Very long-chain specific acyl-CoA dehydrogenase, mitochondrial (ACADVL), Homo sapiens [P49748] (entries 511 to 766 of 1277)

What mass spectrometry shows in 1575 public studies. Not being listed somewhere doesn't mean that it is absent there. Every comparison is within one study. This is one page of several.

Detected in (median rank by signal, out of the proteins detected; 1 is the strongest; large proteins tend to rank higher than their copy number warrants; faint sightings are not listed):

SEM cells  rank 880 of 8100 (1 study)
HK-2 cells (Homo sapiens with Severe acute respiratory syndrome coronavirus 2)  rank 640 of 4300 (1 study)
T cells  rank 600 of 3700 (7 studies, 300 to 940)
tonsil  rank 590 of 3600 (2 studies, 530 to 640)
SD-1 cells  rank 740 of 5700 (1 study)
A431 cells  rank 770 of 6200 (4 studies, 270 to 920)
mesenchymal stem cells  rank 680 of 4800 (4 studies, 420 to 1900)
MDA-MB-231 cells  rank 650 of 4300 (38 studies, middle half 430 to 930)
Hs 766T cells  rank 490 of 2400 (2 studies, 320 to 650)
SK-BR-3 cells  rank 740 of 5600 (3 studies, 76 to 1600)
lung endothelial cells  rank 920 of 8500 (1 study)
iPSC-derived midbrain progenitor cells  rank 810 of 6700 (1 study)
Huh7 cells (Homo sapiens with Severe acute respiratory syndrome coronavirus 2)  rank 760 of 5900 (2 studies, 480 to 1000)
JSQ-3 cells  rank 570 of 3300 (1 study)
lung  rank 550 of 3100 (11 studies, middle half 350 to 640)
skin dermal-epidermal junction  rank 300 of 920 (1 study)
GSC456 glioblastoma stem cells  rank 840 of 7000 (1 study)
head and neck squamous cell carcinoma tumor  rank 960 of 9200 (1 study)
lymph node  rank 450 of 2000 (1 study)
MDA-MB-436 cells  rank 410 of 1600 (1 study)
esophageal epithelium  rank 500 of 2500 (1 study)
endometrial organoids  rank 330 of 1100 (1 study)
cortical organoids  rank 710 of 4900 (4 studies, 440 to 1600)
skin  rank 440 of 1900 (14 studies, middle half 390 to 500)
JHOC-5 cells  rank 840 of 6900 (2 studies, 640 to 1000)
blood neutrophils  rank 600 of 3500 (10 studies, middle half 410 to 720)
Burkitt lymphoma tumor  rank 710 of 4900 (1 study)
brain endothelial cells  rank 940 of 8500 (1 study)
H441 cells  rank 890 of 7600 (3 studies, 680 to 1400)
foreskin fibroblasts  rank 560 of 3000 (3 studies, 550 to 590)
endothelial colony forming cells  rank 940 of 8300 (1 study)
cholangiocytes  rank 890 of 7500 (1 study)
glioma stem cells  rank 860 of 7000 (3 studies, 450 to 1400)
CD3+ T cells  rank 570 of 3100 (1 study)
Capan-2 cells  rank 510 of 2400 (3 studies, 430 to 1600)
pancreatic tumor stroma  rank 450 of 1900 (1 study)
regulatory T cells  rank 580 of 3100 (1 study)
aortic smooth muscle cells  rank 750 of 5300 (1 study)
blood platelets  rank 460 of 1900 (3 studies, 360 to 820)
Caco-2 cells  rank 730 of 4900 (6 studies, 300 to 4200)
UT-7 cells  rank 800 of 5900 (1 study)
CuFi-5 cells  rank 630 of 3700 (1 study)
sperm  rank 530 of 2600 (9 studies, middle half 490 to 590)
SNU-423 cells  rank 850 of 6600 (1 study)
Caki-1 cells  rank 550 of 2800 (2 studies, 260 to 840)
HFF-1 cells  rank 720 of 4700 (4 studies, 310 to 1400)
IMR-90 cells  rank 910 of 7500 (1 study)
RD cells  rank 920 of 7700 (2 studies, 490 to 1400)
cytotrophoblast progenitor cells  rank 570 of 2900 (1 study)
RPE1 cells  rank 580 of 3000 (5 studies, 320 to 1200)
epidermis of skin equivalent  rank 640 of 3700 (1 study)
U-87 MG cells  rank 760 of 5200 (4 studies, 560 to 850)
meningioma  rank 430 of 1600 (2 studies, 340 to 520)
umbilical vein endothelial cells  rank 780 of 5400 (5 studies, 580 to 1200)
HMEC-1 cells  rank 620 of 3300 (1 study)
aortic valve  rank 660 of 3800 (1 study)
glioblastoma  rank 620 of 3400 (8 studies, middle half 480 to 730)
SQ20B cells  rank 610 of 3200 (1 study)
T-ALL cells  rank 740 of 4800 (2 studies, 560 to 920)
medulloblastoma  rank 940 of 7700 (2 studies, 810 to 1100)
H460 cells  rank 740 of 4800 (2 studies, 560 to 920)
fibroblastic foci  rank 480 of 2000 (2 studies, 410 to 560)
EA.hy926 cells  rank 960 of 7900 (2 studies, 620 to 1300)
U937 cells  rank 830 of 5800 (5 studies, 710 to 1200)
induced hepatocytes  rank 830 of 5900 (1 study)
K562 cells  rank 840 of 5900 (24 studies, middle half 640 to 1000)
chronic lymphocytic leukemia cells  rank 670 of 3800 (3 studies, 600 to 980)
OVSAHO cells  rank 770 of 5000 (1 study)
KGN cells  rank 700 of 4100 (3 studies, 410 to 720)
skull  rank 710 of 4200 (2 studies, 460 to 960)
sputum  rank 520 of 2200 (2 studies, 440 to 590)
cardiac fibroblasts  rank 620 of 3200 (2 studies, 390 to 850)
premotor cortex  rank 670 of 3700 (1 study)
H1792 cells  rank 590 of 2900 (1 study)
iPSC-derived dopaminergic neurons  rank 1000 of 8800 (1 study)
RMG-1 cells  rank 560 of 2500 (1 study)
decidua  rank 480 of 1900 (1 study)
HUVEC  rank 860 of 6000 (7 studies, 260 to 1200)
Ishikawa cells  rank 810 of 5400 (2 studies, 800 to 820)
iPSC-derived skeletal muscle cells  rank 380 of 1200 (1 study)
cerebral cortex  rank 830 of 5500 (5 studies, 620 to 1400)
pancreatic stroma  rank 500 of 2000 (1 study)
endometrial stromal cells  rank 400 of 1300 (1 study)
SK-HEP-1 cells  rank 680 of 3600 (1 study)
feces  rank 280 of 610 (1 study)
mature scar  rank 420 of 1400 (1 study)
GP2d cells  rank 890 of 6200 (1 study)
MAST109 cells  rank 1100 of 8700 (1 study)
gingival epithelial cells  rank 380 of 1100 (1 study)
HEL92.1.7 cells  rank 870 of 5800 (1 study)
PL-21 cells  rank 870 of 5700 (1 study)
OCI-Ly1 cells  rank 1000 of 7900 (1 study)
SCC13 cells  rank 760 of 4400 (1 study)
amnion  rank 530 of 2100 (1 study)
cerebral organoids  rank 850 of 5400 (9 studies, middle half 460 to 1000)
RC-K8 cells  rank 1000 of 7800 (1 study)
HFF cells infected with parasites (Toxoplasma gondii with Homo sapiens)  rank 740 of 4000 (1 study)
N/TERT keratinocytes  rank 800 of 4700 (1 study)
carotid atherosclerotic plaque  rank 640 of 3000 (2 studies, 490 to 800)
SiHa cells  rank 450 of 1400 (1 study)
OE33 cells  rank 800 of 4600 (2 studies, 560 to 1000)
AGS cells  rank 860 of 5300 (3 studies, 520 to 890)
PLB-985 cells  rank 920 of 5900 (1 study)
pericytes  rank 960 of 6500 (1 study)
MEG-01 cells  rank 1000 of 7300 (2 studies, 350 to 1700)
T24 cells  rank 900 of 5700 (3 studies, 500 to 930)
thymus  rank 660 of 3100 (1 study)
colon cancer cells  rank 940 of 6100 (1 study)
KMS-34 cells  rank 830 of 4700 (1 study)
HFFF2 cells (Homo sapiens with Human betaherpesvirus 5)  rank 1000 of 6800 (1 study)
medulloblastoma tumor  rank 1100 of 8300 (1 study)
PL45 cells  rank 610 of 2500 (1 study)
CD8+ T cells  rank 590 of 2400 (4 studies, 410 to 1000)
GAMG cells  rank 1000 of 7000 (2 studies, 930 to 1100)
cardiac organoids  rank 880 of 5200 (2 studies, 660 to 1100)
HBEC3-KT cells  rank 830 of 4600 (1 study)
ECRF24 cells  rank 710 of 3300 (1 study)
BT40 cells  rank 840 of 4600 (1 study)
conventional CD4+ T cells  rank 670 of 3000 (1 study)
lentoid bodies  rank 1100 of 8700 (1 study)
peritoneum  rank 220 of 320 (1 study)
luminal progenitor cells  rank 940 of 5800 (1 study)
SCaBER cells  rank 910 of 5400 (1 study)
keratinocytes  rank 790 of 4100 (6 studies, 430 to 1100)
OVCAR-8 cells  rank 970 of 6000 (3 studies, 710 to 1300)
KM12 cells  rank 920 of 5500 (2 studies, 620 to 1200)
gastric tumor stroma  rank 490 of 1500 (1 study)
cerebellum  rank 760 of 3700 (5 studies, 460 to 2000)
DLD-1 cells  rank 770 of 3800 (9 studies, middle half 650 to 820)
BPH1 cells  rank 500 of 1600 (1 study)
MO3.13 cells  rank 540 of 1800 (4 studies, 390 to 850)
SU-DIPGXIII cells  rank 640 of 2600 (1 study)
WPMY-1 cells  rank 700 of 3100 (1 study)
Mono-Mac-6 cells  rank 990 of 6000 (1 study)
HFF-1 cells (Homo sapiens with Monkeypox virus)  rank 710 of 3000 (1 study)
gingiva  rank 490 of 1400 (1 study)
PC-3 and PC-3M cells  rank 660 of 2600 (1 study)
NP/inner annulus fibrosus  rank 410 of 990 (1 study)
neutrophils  rank 720 of 3100 (4 studies, 140 to 940)
LN-229 cells  rank 580 of 2000 (2 studies, 450 to 700)
adipose-derived stem cells  rank 720 of 3100 (1 study)
K029A cells  rank 1100 of 6600 (1 study)
LGG275 astrocytoma cells  rank 950 of 5300 (1 study)
frontal cortex  rank 770 of 3500 (6 studies, 590 to 1100)
naive B cells  rank 750 of 3300 (2 studies, 710 to 790)
SF188 cells  rank 690 of 2800 (1 study)
hematopoietic stem cells  rank 770 of 3500 (1 study)
HL-60 cells  rank 890 of 4600 (6 studies, 340 to 1100)
BLM cells  rank 1200 of 7700 (1 study)
carotid artery  rank 610 of 2200 (1 study)
trophoblast stem cells  rank 950 of 5200 (2 studies, 570 to 1300)
VL-17A cells  rank 1000 of 6100 (1 study)
iPSC-derived podocytes  rank 770 of 3400 (1 study)
293T cells  rank 1200 of 7600 (1 study)
293T cells (Homo sapiens with Severe acute respiratory syndrome coronavirus 2)  rank 1200 of 7600 (1 study)
U1 cells (Homo sapiens with Human immunodeficiency virus 1)  rank 1100 of 6400 (1 study)
meninges  rank 710 of 2800 (2 studies, 510 to 920)
cerebellar cortex  rank 520 of 1500 (1 study)
Caki-2 cells  rank 620 of 2100 (2 studies)
intervertebral disc  rank 510 of 1400 (1 study)
triple-negative breast cancer cells  rank 650 of 2300 (1 study)
H4 neuroglioma cells  rank 800 of 3500 (1 study)
NB4 cells  rank 960 of 4900 (2 studies)
SH-SY5Y cells  rank 1200 of 7100 (15 studies, middle half 970 to 1400)
MM6 cells  rank 1100 of 5900 (1 study)
A549-ACE2 cells (Homo sapiens with Severe acute respiratory syndrome-related coronavirus)  rank 1000 of 5700 (1 study)
infrarenal aorta  rank 670 of 2300 (1 study)
circulating osteoprogenitor cells  rank 740 of 2900 (1 study)
anus  rank 700 of 2600 (1 study)
retina  rank 880 of 4100 (2 studies, 720 to 1000)
HSC-6 cells  rank 790 of 3200 (1 study)
A549-ACE2 cells (Homo sapiens with Severe acute respiratory syndrome coronavirus 2)  rank 1100 of 5700 (3 studies, 910 to 1800)
olfactory neuroepithelial cells  rank 770 of 2900 (1 study)
tumor pericytes  rank 1100 of 5600 (1 study)
A549-ACE2 cells  rank 1100 of 5700 (3 studies, 750 to 1900)
stem cell-derived cerebral organoids  rank 1100 of 5600 (1 study)
H1944 cells  rank 740 of 2700 (1 study)
alveolar type 2 epithelial cells  rank 740 of 2600 (1 study)
HK-2 cells  rank 980 of 4600 (2 studies, 600 to 1400)
HT-1080 cells  rank 980 of 4600 (4 studies, 400 to 1400)
SK-MEL-147 cells  rank 1300 of 8000 (1 study)
iPSC-derived cortical neurons  rank 1100 of 5500 (2 studies, 730 to 1400)
CHP-212 cells  rank 640 of 1900 (1 study)
92-1 cells  rank 800 of 2900 (1 study)
iPSC-derived myoblasts  rank 1100 of 5700 (1 study)
786-O cells  rank 650 of 1900 (2 studies, 360 to 940)
Flp-In T-REx 293 cells  rank 1400 of 8300 (1 study)
MD55A3 cells  rank 1300 of 7700 (1 study)
inner annulus fibrosus  rank 470 of 970 (1 study)
Purkinje cells  rank 880 of 3400 (1 study)
embryonic stem cells  rank 1300 of 7100 (6 studies, 970 to 1800)
osteosarcoma cells  rank 1300 of 7100 (1 study)
CA1 region of hippocampus  rank 1100 of 5300 (1 study)
KARPAS-45 cells  rank 880 of 3400 (1 study)
MOLT-16 cells  rank 880 of 3400 (1 study)
pancreatic ductal adenocarcinoma cells  rank 580 of 1400 (1 study)
temporal cortex  rank 1100 of 4800 (2 studies, 1000 to 1100)
vestibular schwannoma  rank 350 of 530 (1 study)
WM-266-4 cells  rank 750 of 2500 (1 study)
B-ALL cells  rank 650 of 1800 (1 study)
gastric tumor tissue immune cells  rank 620 of 1600 (1 study)
RCC4 cells  rank 1200 of 6300 (1 study)
brainstem organoids  rank 840 of 3000 (1 study)
OSU-CLL cells  rank 450 of 840 (1 study)
mural thrombus  rank 640 of 1700 (1 study)
substantia nigra  rank 880 of 3200 (4 studies, 270 to 1200)
hCMEC/D3 cells  rank 1100 of 5500 (2 studies, 1000 to 1300)
Huh-7 Lunet cells  rank 810 of 2700 (1 study)
LM2 cells  rank 1300 of 7400 (1 study)
pericytes (Homo sapiens with Human immunodeficiency virus 1 with Severe acute respiratory syndrome coronavirus 2)  rank 1300 of 6500 (1 study)
RD cells (Homo sapiens with Enterovirus A71)  rank 800 of 2600 (1 study)
JeKo-1 cells  rank 1200 of 5500 (1 study)
dorsolateral prefrontal cortex  rank 840 of 2800 (1 study)
gingival crevicular fluid (Homo sapiens with microbial community)  rank 780 of 2500 (1 study)
entorhinal cortex  rank 1100 of 4800 (1 study)
SUIT-2 cells  rank 760 of 2300 (2 studies, 690 to 820)
pericytes (Homo sapiens with Severe acute respiratory syndrome coronavirus 2)  rank 1300 of 6500 (1 study)
iPSC-derived midbrain dopaminergic neurons  rank 1300 of 6800 (2 studies, 1000 to 1600)
Jurkat cells  rank 1300 of 6200 (17 studies, middle half 1100 to 1600)
pluripotent stem cell-derived neurons  rank 1000 of 4100 (1 study)
SK-MEL-2 cells  rank 1300 of 6600 (1 study)
imBMEP-A cells  rank 960 of 3500 (1 study)
BEAS-2B cells  rank 810 of 2500 (3 studies, 260 to 1200)
high-grade glioma  rank 960 of 3500 (2 studies, 860 to 1000)
dentate gyrus  rank 1100 of 4900 (1 study)
stratum corneum  rank 980 of 3500 (1 study)
MFM223 and MDA-MB-231 cells  rank 1400 of 6900 (1 study)
differentiated SH-SY5Y cells  rank 600 of 1300 (1 study)
1411H cells  rank 760 of 2100 (1 study)
HFE145 cells  rank 820 of 2400 (1 study)
Ewing sarcoma cells  rank 1400 of 7300 (1 study)
sural nerve  rank 510 of 920 (1 study)
MNT-1 cells  rank 1300 of 5800 (2 studies, 650 to 1900)
limbal epithelial stem cells  rank 1100 of 4100 (1 study)
NIH:OVCAR-3 cells  rank 1200 of 4900 (1 study)
hippocampus  rank 1100 of 4100 (4 studies, 510 to 1200)
B cells  rank 910 of 2900 (3 studies, 860 to 1200)
iPS cells  rank 980 of 3400 (5 studies, 720 to 1700)
Ramos cells  rank 1300 of 5500 (4 studies, 790 to 1900)
white matter  rank 1000 of 3600 (3 studies, 380 to 1100)
PeTa cells  rank 1000 of 3700 (1 study)
VCaP cells  rank 1400 of 6300 (2 studies, 1000 to 1700)
TIG-3 cells  rank 1400 of 6700 (1 study)
prefrontal cortex  rank 710 of 1600 (3 studies, 670 to 820)
PEER cells  rank 1000 of 3400 (1 study)
BE(2)-C cells  rank 1500 of 7400 (1 study)
BxPC-3 cells  rank 1000 of 3300 (3 studies, 1000 to 1400)
2102Ep cells  rank 1000 of 3200 (1 study)
ChiPS4 cells  rank 1100 of 3900 (1 study)
parietal cortex  rank 1100 of 3700 (1 study)
arterial media  rank 470 of 670 (1 study)
diffuse intrinsic pontine glioma cells  rank 920 of 2600 (1 study)
embryo  rank 630 of 1200 (1 study)
hippocampal graft (Homo sapiens with Mus musculus)  rank 1600 of 7600 (1 study)
EGI-1 cells  rank 1400 of 5800 (1 study)
motor cortex  rank 1000 of 3000 (1 study)